== Rattus norvegicus Pbdc1 (Polysaccharide biosynthesis domain containing 1) [G3V6C3] ==

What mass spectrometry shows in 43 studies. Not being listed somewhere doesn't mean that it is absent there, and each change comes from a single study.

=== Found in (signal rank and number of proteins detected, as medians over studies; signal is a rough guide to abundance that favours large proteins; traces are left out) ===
heart primordium [no. 680 of 7200 (1 study)]
primitive heart tube [no. 810 of 7100 (1 study)]
PC12 cells [no. 820 of 3700 (2 studies, 140 to 1500)]
NR8383 cells [no. 1000 of 6000 (1 study)]
nucleus accumbens [no. 1100 of 5900 (2 studies, 700 to 1500)]
astrocytes [no. 860 of 3700 (1 study)]
frontal cortex [no. 1500 of 6700 (1 study)]
cardiac fibroblasts [no. 1100 of 2800 (1 study)]
bone marrow mesenchymal stromal cells [no. 2100 of 7300 (1 study)]
spinal cord [no. 2000 of 6700 (2 studies, 1800 to 2300)]
lung [no. 2200 of 7600 (2 studies, 1800 to 2500)]
RCS cells [no. 1500 of 3400 (1 study)]
testis [no. 2000 of 5600 (1 study)]
cochlea [no. 1200 of 2000 (1 study)]
cerebellar white matter [no. 1900 of 4900 (1 study)]
cultured neuronal cells [no. 2100 of 6300 (1 study)]
cardiomyocytes [no. 1700 of 4000 (3 studies, 1400 to 1800)]
neurointermediate lobe of pituitary [no. 2400 of 7400 (2 studies, 2000 to 2700)]
INS-1 cells [no. 2000 of 5000 (1 study)]
cortical neurons [no. 1600 of 3300 (2 studies, 1100 to 2200)]
cerebellum molecular layer [no. 2000 of 5100 (1 study)]
hippocampus [no. 2100 of 5200 (6 studies, 1300 to 2400)]
INS-1E cells [no. 2400 of 6300 (2 studies, 1600 to 3200)]
brain [no. 2300 of 5700 (2 studies, 2000 to 2700)]
submandibular gland [no. 2100 of 4700 (1 study)]
medial prefrontal cortex [no. 2400 of 4500 (1 study)]
heart [no. 2600 of 4600 (3 studies, 2500 to 3100)]
skeletal muscle [no. 2300 of 3400 (1 study)]
atrial cardiomyocytes [no. 2600 of 4400 (1 study)]
right atrium [no. 3100 of 5700 (1 study)]
R28 cells [no. 2700 of 4200 (1 study)]
left atrium [no. 3100 of 5600 (1 study)]
medial amygdala [no. 2900 of 4500 (1 study)]
glomerulus [no. 3500 of 6200 (1 study)]
right ventricle [no. 3400 of 5300 (1 study)]
left ventricle [no. 3500 of 5400 (1 study)]
kidney [no. 3900 of 6500 (2 studies, 3300 to 4400)]

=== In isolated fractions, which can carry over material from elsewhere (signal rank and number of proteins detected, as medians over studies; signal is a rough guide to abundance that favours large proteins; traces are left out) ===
INS-1E cells, cytoplasm [no. 1500 of 6800 (1 study)]

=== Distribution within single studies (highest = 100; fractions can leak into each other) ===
testis 100, lung 64, skeletal muscle 62, kidney 42
fractions of INS-1E cells: cytoplasm 100, whole 35, nucleus 5, membranes 3

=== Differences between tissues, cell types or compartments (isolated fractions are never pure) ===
Rattus norvegicus; cardiac fibroblasts vs cardiomyocytes: 1.5× higher (n=3)
Rattus norvegicus INS-1E cells; cytoplasm vs total lysate: 2.3× higher (n=3)
Rattus norvegicus INS-1E cells; membrane fraction vs total lysate: 14× lower (n=3)
Rattus norvegicus INS-1E cells; nucleus vs total lysate: 7× lower (n=3)
Rattus norvegicus; leg muscle vs kidney: 1.6× higher (n=4)
Rattus norvegicus; testis vs kidney: 2.5× higher (n=4)